Title: Small molecules in culture supernatants of a human-associated Megasphaera isolate

Megasphaera are strictly anaerobic bacteria of the Negativicutes, a Firmicutes lineage with a Gram-negative-type envelope, and they live in the human gut and vagina. This reference isolate was grown without oxygen in two different culture media. Cell-free supernatants were concentrated on a reversed-phase sorbent and analysed by LC-MS/MS, and compounds were named by matching fragment spectra to reference libraries.

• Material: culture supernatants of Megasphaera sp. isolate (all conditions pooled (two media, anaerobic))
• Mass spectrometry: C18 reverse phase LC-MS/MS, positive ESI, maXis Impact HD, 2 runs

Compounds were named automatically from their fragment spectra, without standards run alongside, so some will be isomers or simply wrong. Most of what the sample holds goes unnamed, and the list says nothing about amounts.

Phe-C10:0: identified in 2 of 2 runs; Phe-C6:0: identified in 1 of 2 runs; Phe-C8:0: identified in 1 of 2 runs; Tyr-C8:0: identified in 1 of 2 runs.

The annotations that remain are N-acyl aromatic amino acids: phenylalanine carrying hexanoyl, octanoyl or decanoyl chains, and octanoyl-tyrosine. Gut bacteria are known to make N-acyl amides that resemble host lipid signals. No uninoculated medium was analysed for comparison, and every name rests on a spectral library match only.